Murein DD-endopeptidase MepS/Murein LD-carboxypeptidase (mepS), Escherichia coli [P0AFV4]

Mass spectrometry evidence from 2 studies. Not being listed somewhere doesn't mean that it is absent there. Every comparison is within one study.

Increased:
  uropathogenic Escherichia coli CFT073 cells grown in MOPS glucose minimal medium | aerobic vs anaerobic growth, wild type | 12× (n=3)

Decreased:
  Escherichia coli BW25113 cells grown in M9 minimal medium | argR deletion vs wild type, both in glucose | 1.6× (n=3)
  Escherichia coli BW25113 cells grown in M9 minimal medium | argR deletion vs wild type, both in glucose plus L-arginine | 1.9× (n=3)
  Escherichia coli BW25113 cells grown in M9 minimal medium | glucose plus casamino acids vs glucose only, argR deletion | quantified only in argR glucose (n=3)
  Escherichia coli cells grown in M9 minimal medium | glucose plus casamino acids vs glucose only, strain LY177 | quantified only in LY177 glucose (n=3)